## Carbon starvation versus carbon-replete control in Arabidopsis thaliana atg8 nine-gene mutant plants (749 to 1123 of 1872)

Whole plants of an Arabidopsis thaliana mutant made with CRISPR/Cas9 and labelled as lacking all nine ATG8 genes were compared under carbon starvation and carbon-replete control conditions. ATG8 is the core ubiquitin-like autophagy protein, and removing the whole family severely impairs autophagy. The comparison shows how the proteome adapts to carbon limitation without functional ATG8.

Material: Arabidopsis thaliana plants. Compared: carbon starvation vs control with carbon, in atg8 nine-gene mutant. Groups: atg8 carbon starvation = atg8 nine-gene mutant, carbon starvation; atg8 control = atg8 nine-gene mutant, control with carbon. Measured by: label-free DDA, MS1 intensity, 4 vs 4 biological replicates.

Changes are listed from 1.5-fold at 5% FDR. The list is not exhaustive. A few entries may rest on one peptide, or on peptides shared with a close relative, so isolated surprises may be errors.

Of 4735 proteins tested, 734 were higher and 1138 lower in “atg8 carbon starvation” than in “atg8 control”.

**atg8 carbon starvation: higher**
TOM1-like protein 2 (TOL2): 2.1-fold; Beta-amylase 1, chloroplastic (BAM1): 2.1-fold; Uncharacterized protein (At4g16180): 2.1-fold; Pyridoxal phosphate homeostasis protein (At1g11930): 2.1-fold; AT3G28290.1: 2.1-fold; EP1-like glycoprotein 2 (At1g78830): 2.1-fold; Uncharacterized GPI-anchored protein At1g61900 (At1g61900): 2.1-fold; Alpha/beta hydrolase domain 11 (AT4G10030.1): 2.1-fold; Cathepsin B-like protease 3 (CATHB3): 2.1-fold; Myosin-17 (XI-K): 2.1-fold; Peroxidase 51 (PER51): 2.1-fold; Small ribosomal subunit protein eS17x (RPS17C): 2.1-fold; Subtilisin Propeptide-Like Inhibitor 1 (At1g71950): 2.1-fold.
Nitrilase 1 (NIT1): 2.1-fold; UDP-glycosyltransferase 74F2 (UGT74F2): 2.1-fold; AT5G16660.1: 2.1-fold; Tetraspanin-8 (TET8): 2.1-fold; Calcium-binding protein KIC (KIC): 2.1-fold; Eukaryotic aspartyl protease family protein (At3g51330): 2.1-fold; Tetratricopeptide repeat (TPR)-like superfamily protein (At5g02590): 2.1-fold; soluble epoxide hydrolase (AT2G26740.1): 2.1-fold; (thale cress) hypothetical protein (At5g51510): 2.1-fold; AT5g45020/K21C13_21 (At5g45020): 2.1-fold; Acetyl-CoA acetyltransferase 1 (ACCT1): 2.1-fold; Jacalin-related lectin 34 (JAL34): 2-fold; Tropinone reductase homolog At2g29360 (SDR): 2-fold.
Citrate synthase 2, peroxisomal (CSY2): 2-fold; Universal Stress Protein, Germination-Related Universal Stress Protein (At3g58450): 2-fold; AT2G17930.1: 2-fold; Cytosolic IMP-GMP specific 5-nucleotidase, putative (At1g75210): 2-fold; F-box protein At3g58530 (At3g58530): 2-fold; BSD domain-containing protein (At1g26300): 2-fold; Propionyl-CoA carboxylase (At1g01770): 2-fold; Phenolic glucoside malonyltransferase 1 (PMAT1): 2-fold; Flavin-containing monooxygenase FMO GS-OX4 (FMOGS-OX4): 2-fold; Histone-lysine N-methyltransferase ATXR3 (ATXR3): 2-fold; Pirin-like protein 2 (PRN2): 2-fold; Classical AGP protein (At5g11680): 2-fold; Glutathione S-transferase U7 (GSTU7): 2-fold.
RuvB-like protein 1 (RIN1): 2-fold; Glutathione S-transferase F2 (GSTF2): 2-fold; TOM1-like protein 6 (TOL6): 2-fold; Probable inactive nicotinamidase At3g16190 (At3g16190): 2-fold; Catalase-3 (CAT3): 2-fold; Phosphatidylinositol-specific phospholipase C X domain-containing protein (At4g34920): 2-fold; Oxaloacetate tautomerase FAHD1, mitochondrial (FAHD1): 2-fold; Peroxidase 3 (PER3): 2-fold; Jacalin-related lectin 4 (JAL4): 2-fold; Aminopeptidase P1 (APP1): 2-fold; Chaperone protein ClpB4, mitochondrial (CLPB4): 2-fold; PYK10-binding protein 1 (PBP1): 2-fold; hexenal response 2 (AT5G63620.1): 2-fold.
Bifunctional phosphatase IMPL2, chloroplastic (HISN7): 2-fold; Gamma-aminobutyrate transaminase POP2, mitochondrial (POP2): 2-fold; Alpha-dioxygenase 1 (DOX1): 2-fold; Mitogen-activated protein kinase 2 (MPK2): 2-fold; Aromatic aminotransferase ISS1 (ISS1): 2-fold; Amidase 1 (AMI1): 2-fold; Neurofilament light protein (At5g25070): 2-fold; RESPONSIVE TO DESICCATION 2 (At2g21620): 2-fold; 2-oxoglutarate dehydrogenase, E1 component (At5g65750): 2-fold; Transport inhibitor response 1-like protein (At5g49980): 2-fold; Enoyl-CoA hydratase 2, peroxisomal (ECH2): 2-fold; Glycine-rich RNA-binding protein 5, mitochondrial (RBG5): 2-fold; Sialidase domain-containing protein (At5g57700): 1.9-fold.
Cyclase-like protein 1 (CYCLASE1): 1.9-fold; AT4G17100.1: 1.9-fold; Uncharacterized protein AT4g11860 (At4g11860): 1.9-fold; Pyrophosphate--fructose 6-phosphate 1-phosphotransferase subunit beta 2 (PFP-BETA2): 1.9-fold; Strigolactone esterase D14 (D14): 1.9-fold; Enoyl-[acyl-carrier-protein] reductase, mitochondrial (At3g45770): 1.9-fold; Carboxyvinyl-carboxyphosphonate phosphorylmutase, chloroplastic (At1g77060): 1.9-fold; Peptide methionine sulfoxide reductase A3 (MSRA3): 1.9-fold; UDP-glycosyltransferase 74D1 (UGT74D1): 1.9-fold; GPN-loop GTPase 3 (At4g12790): 1.9-fold; Catalase-2 (CAT2): 1.9-fold; Linoleate 9S-lipoxygenase 1 (LOX1): 1.9-fold; Peroxisomal acyl-coenzyme A oxidase 1 (ACX1): 1.9-fold.
14-3-3-like protein GF14 upsilon (GRF5): 1.9-fold; Pentatricopeptide repeat-containing protein At3g04750, mitochondrial (PCMP-E81): 1.9-fold; Peptidyl-prolyl cis-trans isomerase PASTICCINO1 (PAS1): 1.9-fold; Non-specific lipid transfer protein GPI-anchored 1 (LTPG1): 1.9-fold; Large ribosomal subunit protein eL34y (RPL34B): 1.9-fold; Glutathione S-transferase T1 (GSTT1): 1.9-fold; Glycerol kinase (GLPK): 1.9-fold; Frataxin, mitochondrial (FH): 1.9-fold; AT5g26280/T19G15_130 (At5g26280): 1.9-fold; Zinc finger BED domain-containing protein DAYSLEEPER (HAT): 1.9-fold; Probable caffeoyl-CoA O-methyltransferase At4g26220 (At4g26220): 1.9-fold; Large ribosomal subunit protein cL38 (PSRP6): 1.9-fold; Serine/threonine-protein kinase STY46 (STY46): 1.9-fold.
Putative RING-H2 finger protein ATL35 (ATL35): 1.9-fold; Jacalin-related lectin 32 (JAL32): 1.9-fold; 3-ketoacyl-CoA thiolase 1, peroxisomal (KAT1): 1.9-fold; NADPH-dependent aldehyde reductase-like protein, chloroplastic (At3g03980): 1.9-fold; Phytanoyl-CoA dioxygenase (PAHX): 1.9-fold; tRNAse Z TRZ4, mitochondrial (TRZ4): 1.9-fold; BRISC and BRCA1-A complex member 1 (At4g32960): 1.9-fold; 4-coumarate--CoA ligase-like 7 (4CLL7): 1.9-fold; NAD(P)-binding Rossmann-fold superfamily protein (At1g66130): 1.8-fold; Pyridoxine/pyridoxamine 5'-phosphate oxidase 2 (PPOX2): 1.8-fold; Citrate synthase 3, peroxisomal (CSY3): 1.8-fold; UDP-glycosyltransferase 92A1 (UGT92A1): 1.8-fold; Large ribosomal subunit protein mL101 (rPPR4) (At1g60770): 1.8-fold.
Basic endochitinase B (CHI-B): 1.8-fold; At5g64480 (At5g64480): 1.8-fold; Peroxisomal fatty acid beta-oxidation multifunctional protein MFP2 (MFP2): 1.8-fold; N-(5'-phosphoribosyl)anthranilate isomerase 1, chloroplastic (PAI1): 1.8-fold; succinate dehydrogenase 3-2 (AT4G32210.1): 1.8-fold; Xanthine dehydrogenase 1 (XDH1): 1.8-fold; Subtilisin-like protease SBT1.4 (SBT1.4): 1.8-fold; Phenylcoumaran benzylic ether reductase 1 (PCBER1): 1.8-fold; Protein CIA1 (CIA1): 1.8-fold; UDP-glycosyltransferase 89A2 (UGT89A2): 1.8-fold; Uncharacterized protein At3g61260 (At3g61260): 1.8-fold; At4g05400 (At4g05400): 1.8-fold; Enoyl reductase (ER) domain-containing protein (At4g21580): 1.8-fold.
Alpha-mannosidase At3g26720 (At3g26720): 1.8-fold; (thale cress) hypothetical protein (At4g14930): 1.8-fold; Probable carboxylesterase 12 (CXE12): 1.8-fold; Ferredoxin-3, chloroplastic (FD3): 1.8-fold; Small ribosomal subunit protein mS81 (rPPR8) (At5g15980): 1.8-fold; Superoxide dismutase [Cu-Zn] 2, chloroplastic (CSD2): 1.8-fold; 4-hydroxy-tetrahydrodipicolinate synthase 1, chloroplastic (DHDPS1): 1.8-fold; Peptide methionine sulfoxide reductase B3 (MSRB3): 1.8-fold; Alcohol dehydrogenase-like 4 (At1g64710): 1.8-fold; Purple acid phosphatase 4 (PAP4): 1.8-fold; Actin-related protein 4 (ARP4): 1.8-fold; Large ribosomal subunit protein uL15x (RPL27AC): 1.8-fold; Protein SAR DEFICIENT 4 (SARD4): 1.8-fold.
Acyl-coenzyme A oxidase 3, peroxisomal (ACX3): 1.8-fold; Phosphoenolpyruvate carboxykinase (ATP) 2 (PCK2): 1.8-fold; Methyl-CpG-binding domain-containing protein 10 (MBD10): 1.8-fold; Universal stress protein (AT3G53990.1): 1.8-fold; At3g17770 (At3g17770): 1.8-fold; Probable 3-hydroxyisobutyrate dehydrogenase-like 2, mitochondrial (At1g71170): 1.8-fold; Succinate--CoA ligase [ADP-forming] subunit alpha-1, mitochondrial (At5g08300): 1.8-fold; AT4G16060.1: 1.8-fold; Sucrose synthase 4 (SUS4): 1.8-fold; Acetylornithine deacetylase (At4g17830): 1.8-fold; Aspartate aminotransferase 3, chloroplastic (ASP3): 1.8-fold; secreted aspartic protease 2 (AT1G03220.1): 1.8-fold; Regulator of chromosome condensation (RCC1) family protein (At5g11580): 1.8-fold.
Acetamidase/Formamidase family protein (At4g37550): 1.8-fold; nodulin/glutamine synthase-like protein (At3g53180): 1.8-fold; Kunitz trypsin inhibitor 5 (KTI5): 1.8-fold; Protein HOMOLOG OF MAMMALIAN LYST-INTERACTING PROTEIN 5 (LIP5): 1.8-fold; Myrosinase 5 (TGG5): 1.8-fold; Single-stranded DNA-binding protein WHY2, mitochondrial (WHY2): 1.8-fold; Tyrosine-protein phosphatase RLPH2 (RLPH2): 1.8-fold; Origin of replication complex subunit 2 (ORC2): 1.8-fold; Indole-3-acetic acid-amido synthetase GH3.15 (GH3.15): 1.8-fold; Homoserine dehydrogenase (At5g21060): 1.8-fold; NADPH-dependent oxidoreductase 2-alkenal reductase (AER): 1.8-fold; Uric acid degradation bifunctional protein TTL (TTL): 1.8-fold; UDP-glycosyltransferase 73B1 (UGT73B1): 1.8-fold.
stress induced factor 2 (AT1G51850.2): 1.8-fold; Mitogen-activated protein kinase 3 (MPK3): 1.8-fold; Arginase 1, mitochondrial (ARGAH1): 1.8-fold; 26S proteasome non-ATPase regulatory subunit 7 homolog B (RPN8B): 1.7-fold; Uncharacterized protein (At5g19860): 1.7-fold; Chloroplastic ATP-dependent Clp protease proteolytic subunit 1 (clpP1): 1.7-fold; Hevein-like preproprotein (HEL): 1.7-fold; 2-alkenal reductase [NAD(P)(+)] (At5g17000): 1.7-fold; UDP-glycosyltransferase 76E11 (UGT76E11): 1.7-fold; Delta-1-pyrroline-5-carboxylate dehydrogenase 12A1, mitochondrial (ALDH12A1): 1.7-fold; Probable acyl-activating enzyme 5, peroxisomal (AAE5): 1.7-fold; glucose-6-phosphate 1-epimerase (At5g66530): 1.7-fold; tRNA methyltransferase 2a (At3g21300): 1.7-fold.
Actin-depolymerizing factor 2 (ADF2): 1.7-fold; Protein CutA, chloroplastic (CUTA): 1.7-fold; Alpha-galactosidase 3 (AGAL3): 1.7-fold; Uridine kinase-like protein 3 (UKL3): 1.7-fold; Binding partner of ACD11 1 (BPA1): 1.7-fold; MIF/D-DT-like 2 (At5g01650): 1.7-fold; Aldo-keto reductase family 4 member C8 (AKR4C8): 1.7-fold; Nitroreductase family protein (At1g02020): 1.7-fold; ARM repeat superfamily protein (At3g08947): 1.7-fold; D-lactate dehydrogenase [cytochrome], mitochondrial (DLD): 1.7-fold; Probable carboxylesterase 2 (CXE2): 1.7-fold; Protein MEI2-like 1 (ML1): 1.7-fold; Flavonol 3-O-glucosyltransferase UGT71C4 (UGT71C4): 1.7-fold.
4-hydroxy-tetrahydrodipicolinate reductase 2, chloroplastic (DAPB2): 1.7-fold; Oxysterol-binding protein-related protein 3C (ORP3C): 1.7-fold; AT3G19830.4: 1.7-fold; Probable choline kinase 1 (CK1): 1.7-fold; Gibberellin-regulated protein 14 (GASA14): 1.7-fold.

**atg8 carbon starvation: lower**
PIGMENT DEFECTIVE 327 (AT4G30720.1): 3.4-fold; nuclear Dbf2-related 8 (At5g09890): 3.4-fold; Stearoyl-[acyl-carrier-protein] 9-desaturase 1, chloroplastic (S-ACP-DES1): 3.3-fold; Heterodimeric geranylgeranyl pyrophosphate synthase large subunit 1, chloroplastic (GGPPS1): 3.3-fold; CTP synthase 1 (At1g30820): 3.3-fold; Transcription termination factor MTERF4, chloroplastic (MTERF4): 3.3-fold; 3-ketoacyl-CoA synthase 6 (CUT1): 3.3-fold; Protein VAC14 homolog (VAC14): 3.3-fold; Chloroplastic import inner membrane translocase subunit TIM22-2 (TIM22-2): 3.2-fold; Translation machinery-associated protein 22 (At5g11900): 3.2-fold; Protein PLASTID REDOX INSENSITIVE 2, chloroplastic (PRIN2): 3.2-fold; tRNA (guanine(26)-N(2))-dimethyltransferase 2 (At3g02320): 3.2-fold; tRNA methyltransferase 6 (AT2G45730.1): 3.2-fold; GTP-binding protein At3g49725, chloroplastic (At3g49725): 3.2-fold; CRM family member subfamily 4 (AT4G39040.1): 3.2-fold; Uncharacterized protein At2g30720 (At2g30720): 3.2-fold; Protein CROWDED NUCLEI 1 (CRWN1): 3.2-fold; Photosystem II CP47 reaction center protein (psbB): 3.2-fold; Pre-mRNA-processing-splicing factor 8A (PRP8A): 3.2-fold; Probable xyloglucan endotransglucosylase/hydrolase protein 8 (XTH8): 3.2-fold; tRNA ligase 1 (RNL): 3.2-fold.
Nitrate reductase [NADH] 2 (NIA2): 3.2-fold; AT5G02710.3: 3.2-fold; AT1G20220.1: 3.2-fold; Translation initiation factor IF-1, chloroplastic (At4g11175): 3.2-fold; Phospho-2-dehydro-3-deoxyheptonate aldolase 1, chloroplastic (DHS1): 3.2-fold; Putative H/ACA ribonucleoprotein complex subunit 1-like protein 1 (At3g03920): 3.2-fold; Probable protein S-acyltransferase 9 (PAT09): 3.2-fold; Chlorophyll a-b binding protein 3, chloroplastic (LHCB3): 3.2-fold; Antitermination NusB domain-containing protein (At4g26370): 3.2-fold; Glutamate synthase 1 [NADH], chloroplastic (GLT1): 3.1-fold; Translation initiation factor eIF2B subunit beta (At3g07300): 3.1-fold; Vacuolar protein sorting-associated protein 51 homolog (VPS51): 3.1-fold; Probable inactive receptor kinase At5g16590 (At5g16590): 3.1-fold; Protein PALE CRESS, chloroplastic (PAC): 3.1-fold; Nucleosome assembly protein 1;2 (NAP1;2): 3.1-fold; EMBRYO DEFECTIVE 140 (At4g24270): 3.1-fold; Fasciclin-like arabinogalactan protein 16 (FLA16): 3.1-fold; Ras-related protein RABA4b (RABA4B): 3.1-fold; Beta-adaptin-like protein B (BETAB-AD): 3.1-fold; Rhodanese-like domain-containing protein 7 (STR7): 3.1-fold; Protein transport protein SEC24 C (SEC24C): 3.1-fold.
Phospho-2-dehydro-3-deoxyheptonate aldolase (At1g22410): 3.1-fold; Gamma-glutamyl hydrolase 1 (GGH1): 3-fold; Stearoyl-[acyl-carrier-protein] 9-desaturase 7, chloroplastic (FAB2): 3-fold; Photosystem II reaction center protein L (psbL): 3-fold; Probable inactive receptor kinase At1g27190 (At1g27190): 3-fold; Filament-like plant protein 4 (FPP4): 3-fold; CTP synthase 2, embryo defective 2742 (AT3G12670.1): 3-fold; Urease accessory protein G (UREG): 3-fold; Ribulose bisphosphate carboxylase/oxygenase activase, chloroplastic (At1g73110): 3-fold; Bet1-like protein At4g14600 (At4g14600): 3-fold; Fructokinase-like 1, chloroplastic (FLN1): 2.9-fold; Protein translation factor SUI1 homolog 1 (At4g27130): 2.9-fold; Methylthioalkylmalate synthase 3, chloroplastic (MAM3): 2.9-fold; Ras-related protein RABA1c (RABA1C): 2.9-fold; Ribonuclease II, chloroplastic/mitochondrial (RNR1): 2.9-fold; AT5G43960.1: 2.9-fold; Pentatricopeptide repeat-containing protein At5g09450, mitochondrial (At5g09450): 2.9-fold; Glucose-6-phosphate 1-dehydrogenase 3, chloroplastic (G6PD3): 2.9-fold; Magnesium-chelatase subunit ChlD, chloroplastic (CHLD): 2.9-fold; small nuclear ribonucleoprotein associated protein B (At4g20440): 2.9-fold; Protein COLD-REGULATED 15B, chloroplastic (COR15B): 2.9-fold.
Threonine--tRNA ligase, chloroplastic/mitochondrial 2 (EMB2761): 2.9-fold; DJ-1 protein homolog F (DJ1F): 2.9-fold; ADP-ribosylation factor GTPase-activating protein AGD7 (AGD7): 2.9-fold; Isoamylase 1, chloroplastic (ISA1): 2.9-fold; Probable methyltransferase PMT15 (At4g00750): 2.9-fold; Photosystem I iron-sulfur center (psaC): 2.9-fold; Probable splicing factor 3A subunit 1 (At1g14650): 2.9-fold; Proton pump-interactor 1 (PPI1): 2.9-fold; Ferredoxin--NADP reductase, leaf isozyme 1, chloroplastic (LFNR1): 2.9-fold; Putative F-box/kelch-repeat protein At3g43710 (At3g43710): 2.9-fold; Chaperone protein dnaJ 3 (ATJ3): 2.9-fold; GDSL esterase/lipase At4g28780 (At4g28780): 2.9-fold; ATP phosphoribosyltransferase 1, chloroplastic (HISN1A): 2.9-fold; Cystathionine gamma-synthase 1, chloroplastic (CGS1): 2.8-fold; Aspartyl protease family protein 2 (APF2): 2.8-fold; Uncharacterized protein At3g47070 (At3g47070): 2.8-fold; Aspartyl protease family protein 1 (APF1): 2.8-fold; ABC transporter F family member 1 (ABCF1): 2.8-fold; Prefoldin subunit 2 (PFD2): 2.8-fold; At1g48200 (At1g48200): 2.8-fold; E3 ubiquitin-protein ligase ATL6 (ATL6): 2.8-fold.
(thale cress) hypothetical protein (At1g13690): 2.8-fold; Uncharacterized protein (At4g03150): 2.8-fold; Calcium-transporting ATPase 4, plasma membrane-type (ACA4): 2.8-fold; Receptor-like kinase TMK3 (TMK3): 2.8-fold; 24-methylenesterol C-methyltransferase 2 (SMT2): 2.8-fold; Non-specific lipid-transfer protein 5 (LTP5): 2.8-fold; Signal recognition particle subunit SRP68 (At5g61970): 2.8-fold; Casein kinase 1-like protein 6 (CKL6): 2.8-fold; ARM repeat superfamily protein (At1g23180): 2.8-fold; GTPase LSG1-2 (LSG1-2): 2.8-fold; Probable chalcone--flavanone isomerase 3 (CHI3): 2.8-fold; Clathrin interactor EPSIN 1 (EPSIN1): 2.7-fold; UDP-sulfoquinovose synthase, chloroplastic (SQD1): 2.7-fold; Protein LHCP TRANSLOCATION DEFECT (LTD): 2.7-fold; Pectin acetylesterase 3 (PAE3): 2.7-fold; Nuclear transport factor 2 (NTF2): 2.7-fold; Adenylyltransferase and sulfurtransferase MOCS3 (MOCS3): 2.7-fold; Pentatricopeptide repeat-containing protein At4g16390, chloroplastic (P67): 2.7-fold; Electron transporter, putative (DUF179) (At1g33780): 2.7-fold; Putative MO25-like protein At4g17270 (At4g17270): 2.7-fold; At3g55600 (At3g55600): 2.7-fold.
Coiled-coil domain-containing protein (At1g16210): 2.7-fold; Expressed protein (At2g30930): 2.7-fold; Biotin synthase, mitochondrial (BIO2): 2.7-fold; RNA-directed DNA polymerase (Reverse transcriptase)-related family protein (At3g24255): 2.7-fold; Probable 3'(2'),5'-bisphosphate nucleotidase 3 (SAL3): 2.7-fold; Peptidyl-prolyl cis-trans isomerase FKBP19, chloroplastic (FKBP19): 2.7-fold; Ribosome biogenesis protein WDR12 homolog (WDR12): 2.7-fold; RNA-binding protein CP29B, chloroplastic (CP29B): 2.7-fold; Metallo-beta-lactamase family protein (At4g33540): 2.7-fold; Zinc finger ZPR1-type domain-containing protein (At5g22480): 2.6-fold; THO complex subunit 4D (ALY4): 2.6-fold; Bifunctional riboflavin biosynthesis protein RIBA 1, chloroplastic (RIBA1): 2.6-fold; Rhodanese-like/PpiC domain-containing protein 12, chloroplastic (At5g19370): 2.6-fold; Uncharacterized protein (At1g33810): 2.6-fold; AT5G35970 protein (At5g35970): 2.6-fold; DExH-box ATP-dependent RNA helicase DExH2 (NIH): 2.6-fold; NADH dehydrogenase [ubiquinone] 1 beta subcomplex subunit 8, mitochondrial (At5g47570): 2.6-fold; Deoxyhypusine hydroxylase (At3g58180): 2.6-fold; DExH-box ATP-dependent RNA helicase DExH15 chloroplastic (ISE2): 2.6-fold; Transcription factor bHLH125 (BHLH125): 2.6-fold; 4-hydroxy-3-methylbut-2-en-1-yl diphosphate synthase (ferredoxin), chloroplastic (ISPG): 2.6-fold.
Annexin D4 (ANN4): 2.6-fold; Casein kinase II subunit alpha-1 (CKA1): 2.6-fold; 10 kDa chaperonin 1, chloroplastic (CPN10-1): 2.6-fold; Phospholipid:diacylglycerol acyltransferase 1 (PDAT1): 2.6-fold; At5g05360 (At5g05360): 2.5-fold; Phospholipase D gamma 1 (PLDGAMMA1): 2.5-fold; Protein CHAPERONE-LIKE PROTEIN OF POR1, chloroplastic (CPP1): 2.5-fold; Probable leucine-rich repeat receptor-like serine/threonine-protein kinase At3g14840 (LRR-RLK): 2.5-fold; Nascent polypeptide-associated complex subunit alpha-like protein 5 (At1g33040): 2.5-fold; tRNase Z TRZ3, mitochondrial (TRZ3): 2.5-fold; Peroxisomal membrane protein PEX14 (PEX14): 2.5-fold; 3-oxoacyl-[acyl-carrier-protein] reductase, chloroplastic (At1g24360): 2.5-fold; Glutathione S-transferase L2, chloroplastic (GSTL2): 2.5-fold; Putative transferase At1g60990, chloroplastic (At1g60990): 2.5-fold; Protein transport protein SEC23 B (SEC23B): 2.5-fold; At2g10940/F15K19.1 (At2g10940): 2.5-fold; S-adenosyl-L-methionine-dependent methyltransferases superfamily protein (At4g29590): 2.5-fold; Nicotianamine synthase 1 (NAS1): 2.5-fold; Eukaryotic translation initiation factor 4C (At2g04520): 2.5-fold; Probable methyltransferase PMT20 (At1g31850): 2.5-fold; Signal recognition particle subunit SRP54, chloroplastic (FFC): 2.5-fold.
Varicose-related protein (VCR): 2.5-fold; 2-isopropylmalate synthase 1, chloroplastic (IPMS1): 2.5-fold; Cytochrome B5 isoform C (CYTB5-C): 2.5-fold; DCD (Development and Cell Death) domain protein (At5g61910): 2.5-fold; 7-dehydrocholesterol reductase (DWF5): 2.5-fold; Signal recognition particle subunit SRP54 3 (SRP-54C): 2.5-fold; Putative L-ascorbate peroxidase 6 (APX6): 2.5-fold; Protein transport protein SEC24 B (SEC24B): 2.5-fold; Stress-induced protein KIN2 (KIN2): 2.5-fold; Polyprotein of EF-Ts, chloroplastic (PETs): 2.5-fold; Serine/threonine-protein phosphatase PP2A-2 catalytic subunit (PP2A2): 2.5-fold; Uncharacterized protein At4g13200, chloroplastic (At4g13200): 2.5-fold; Coiled-coil domain-containing protein SCD2 (SCD2): 2.4-fold; Nuclear pore complex protein NUP50B (NUP50B): 2.4-fold; Signal peptidase complex subunit 3B (At5g27430): 2.4-fold; Pyruvate, phosphate dikinase regulatory protein 1, chloroplastic (RP1): 2.4-fold; Hydroxyproline O-galactosyltransferase GALT3 (GALT3): 2.4-fold; NAP1-related protein 1 (NRP1): 2.4-fold; Peptidyl-prolyl cis-trans isomerase FKBP16-1, chloroplastic (FKBP16-1): 2.4-fold; AT1G60000 protein (At1g60000): 2.4-fold; Iron-sulfur cluster assembly SufBD family protein ABCI8, chloroplastic (ABCI8): 2.4-fold.
RGG repeats nuclear RNA binding protein B (RGGB): 2.4-fold; Acid phosphatase (At4g29270): 2.4-fold; SNF1-related protein kinase regulatory subunit gamma-1-like (CBSCBS2): 2.4-fold; Transmembrane/coiled-coil protein (DUF726) (At4g36210): 2.4-fold; Branched-chain-amino-acid aminotransferase 3, chloroplastic (BCAT3): 2.4-fold; DEAD-box ATP-dependent RNA helicase 50 (RH50): 2.4-fold; Peptidyl-prolyl cis-trans isomerase CYP37, chloroplastic (CYP37): 2.4-fold; Putative elongation factor TypA-like SVR3, chloroplastic (SVR3): 2.4-fold; Protein argonaute 10 (AGO10): 2.4-fold; AP-4 complex subunit sigma (At2g19790): 2.4-fold; embryo defective 1441 (At5g49930): 2.4-fold; Peroxidase 45 (PER45): 2.4-fold; NAD(P)-binding Rossmann-fold superfamily protein (At4g00560): 2.4-fold; Cytochrome P450 84A1 (CYP84A1): 2.4-fold; DNA-directed RNA polymerases II, IV and V subunit 11 (NRPB11): 2.4-fold; S-sulfo-L-cysteine synthase (O-acetyl-L-serine-dependent), chloroplastic (CS26): 2.4-fold; Ras-related protein RABF1 (RABF1): 2.4-fold; Glucan endo-1,3-beta-glucosidase 3 (At2g01630): 2.4-fold; RRM domain-containing protein (At2g46780): 2.4-fold; Protein yippee-like At3g11230 (At3g11230): 2.4-fold.